**Protein phosphatase 1 regulatory subunit 12A (Ppp1r12a), Rattus norvegicus [Q10728]**

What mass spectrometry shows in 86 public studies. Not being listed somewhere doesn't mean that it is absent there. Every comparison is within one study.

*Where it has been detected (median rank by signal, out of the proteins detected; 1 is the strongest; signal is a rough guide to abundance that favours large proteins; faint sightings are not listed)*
- lateral septum | #340 of 3800 (1 study)
- cardiomyocytes | #360 of 3500 (4 studies, 190 to 1200)
- muscle | #260 of 1400 (1 study)
- primitive heart tube | #620 of 7100 (1 study)
- cortical neurons | #510 of 4700 (1 study)
- cardiomyocyte-neuron co-culture | #420 of 2500 (1 study)
- neurointermediate lobe of pituitary | #770 of 7400 (2 studies, 610 to 920)
- colon | #380 of 1800 (1 study)
- RCS cells | #600 of 3400 (1 study)
- INS-1 832/13 cells | #660 of 3200 (1 study)
- medial prefrontal cortex | #810 of 4500 (1 study)
- NR8383 cells | #750 of 3700 (2 studies, 570 to 920)
- atrial cardiomyocytes | #880 of 4400 (1 study)
- Sertoli cells | #890 of 4400 (1 study)
- heart primordium | #1100 of 7200 (1 study)
- bone marrow mesenchymal stromal cells | #1200 of 7300 (1 study)
- lung | #990 of 5100 (3 studies, 790 to 1400)
- heart ventricle | #700 of 2100 (1 study)
- glomerulus | #1200 of 6200 (1 study)
- INS-1 cells | #1100 of 5000 (1 study)
- visual cortex | #690 of 1900 (1 study)
- R28 cells | #1000 of 4200 (1 study)
- spleen | #830 of 2600 (1 study)
- right atrium | #1300 of 5700 (1 study)
- nucleus accumbens | #1400 of 5900 (2 studies, 1200 to 1500)
- frontal cortex | #1300 of 5800 (2 studies, 860 to 1800)
- left atrium | #1300 of 5600 (1 study)
- INS-1E cells | #1500 of 6300 (2 studies, 960 to 2000)
- heart left ventricle | #1100 of 3300 (4 studies, 680 to 1200)
- blood | #700 of 1400 (1 study)
- medial amygdala | #1300 of 4500 (1 study)
- heart | #960 of 2100 (11 studies, middle half 790 to 1100)
- cerebellum molecular layer | #1500 of 5100 (1 study)
- astrocytes | #1300 of 3700 (1 study)
- cardiac fibroblasts | #1100 of 2800 (1 study)
- kidney | #1600 of 5100 (5 studies, 1100 to 3500)
- hippocampus | #1500 of 4800 (7 studies, 730 to 2100)
- C6 cells | #820 of 1300 (1 study)
- right ventricle | #1300 of 3200 (2 studies, 660 to 1900)
- spermatocytes | #1500 of 4300 (1 study)
- cerebellar white matter | #1600 of 4900 (1 study)
- PC12 cells | #1300 of 2900 (2 studies, 830 to 1800)
- neocortex | #1400 of 3300 (1 study)
- prostate | #1600 of 3900 (1 study)
- cultured neuronal cells | #2100 of 6300 (1 study)
- kidney tubules | #2000 of 5900 (1 study)
- thymus | #1700 of 3800 (1 study)
- liver | #1600 of 3300 (6 studies, 410 to 3500)
- spermatids | #1800 of 4200 (1 study)
- left ventricle | #2100 of 5400 (1 study)
- spinal cord | #2300 of 5500 (4 studies, 140 to 4100)
- brain | #1800 of 3300 (7 studies, 1300 to 2600)
- submandibular gland | #2100 of 4700 (1 study)
- testis | #1700 of 3000 (4 studies, 760 to 2700)
- trigeminal ganglion | #2300 of 4800 (1 study)
- oligodendrocyte precursor cells | #2100 of 3400 (1 study)
- skeletal muscle | #2200 of 3400 (1 study)

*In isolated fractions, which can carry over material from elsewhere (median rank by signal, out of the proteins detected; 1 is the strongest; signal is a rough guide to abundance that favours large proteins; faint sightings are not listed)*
- INS-1E cells, nucleus | #740 of 9300 (1 study)
- frontal cortex, synaptosomes | #910 of 6700 (1 study)
- INS-1E cells, cytoplasm | #1600 of 6800 (1 study)
- INS-1E cells, membranes | #2100 of 9300 (1 study)

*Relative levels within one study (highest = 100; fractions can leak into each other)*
- right atrium 100, left atrium 92, right ventricle 52, left ventricle 41
- lung 100, heart 91, spleen 85, brain 53, down to liver 19
- lung 100, skeletal muscle 46, testis 43, kidney 41
- tumor cell spheroids 100, angiotumoroids 58, microvascular fragment spheroids 48
- fractions of INS-1E cells: nucleus 100, cytoplasm 29, whole 20, membranes 18

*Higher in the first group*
- 7-day myotubes vs undifferentiated myoblasts, in membrane-enriched fraction of rat L6 myoblast cell line differentiated into myotubes: 1.5x (n=3)

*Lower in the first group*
- angiotumoroid (tumor cells plus microvascular fragments) vs tumor cell spheroid, in angiotumoroids of primary rat breast tumor cells co-cultured with adipose-derived microvascular fragments in low-attachment culture vs spheroids of primary rat breast tumor cells grown in low-attachment culture: 1.7x (n=4)
- MCAO with 1 day reperfusion vs sham, in right cerebral cortex of adult rats: 2x (n=4)

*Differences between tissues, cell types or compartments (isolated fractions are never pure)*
- defect callus with scaffold vs contralateral bone, diabetic rats, 21 days, in femoral bone tissue of rats: 1.5x higher (n=4)
- nucleus vs total lysate, in Rattus norvegicus INS-1E cells: 4.8x higher (n=3)
- kidney vs lung, in Rattus norvegicus: 2.2x lower (n=8, technical repeats)
- tubules vs glomeruli, after ex vivo perifusion, in Rattus norvegicus: 2.5x lower (n=3)
- left atrium vs left ventricle, in heart tissue of rats: 2.2x higher (n=3)
- liver vs brain, in Rattus norvegicus: 2.9x lower (n=8, technical repeats)
- lung vs kidney, in Rattus norvegicus: 2.3x higher (n=4)
- skeletal muscle vs liver, both fresh frozen, in Rattus norvegicus: 9.3x higher (n=4)
- right atrium vs right ventricle, in heart tissue of rats: 1.8x higher (n=3)
- skeletal muscle vs heart, in Rattus norvegicus: 2.7x lower (n=8, technical repeats)
- testis vs liver, both fresh frozen, in Rattus norvegicus: 1.9x higher (n=4)

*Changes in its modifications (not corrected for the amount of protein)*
- S445 phosphorylation (Q10728): hyperosmotic stress vs untreated, in differentiated rat L6 myotubes: 2x lower (n=3)
- S473 phosphorylation (Q10728): hyperosmotic stress vs untreated, in differentiated rat L6 myotubes: 5.3x lower (n=3)
- S542 phosphorylation (Q10728): thapsigargin vs untreated, in differentiated rat L6 myotubes: 3.2x higher (n=4)
- S542 phosphorylation (Q10728): hyperosmotic stress vs untreated, in differentiated rat L6 myotubes: 1.7x higher (n=3)
- S910 phosphorylation (Q10728): thapsigargin vs untreated, in differentiated rat L6 myotubes: quantified only in thapsigargin (n=4)
- S912 phosphorylation (Q10728): DNP vs untreated, in differentiated rat L6 myotubes: 2.5x higher (n=4)
- S912 phosphorylation (Q10728): aripiprazole vs untreated, in differentiated rat L6 myotubes: 2.6x higher (n=4)